**Glucose-6-phosphate 1-dehydrogenase (NCU09111), Neurospora crassa [Q7RV86]**

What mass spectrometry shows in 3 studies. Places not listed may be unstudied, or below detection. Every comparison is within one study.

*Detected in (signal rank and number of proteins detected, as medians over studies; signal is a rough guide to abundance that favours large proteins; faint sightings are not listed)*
conidia; no. 73 of 3600 (1 study)
mycelium; no. 85 of 3600 (1 study)
cultured cells; no. 140 of 3200 (2 studies, 120 to 150)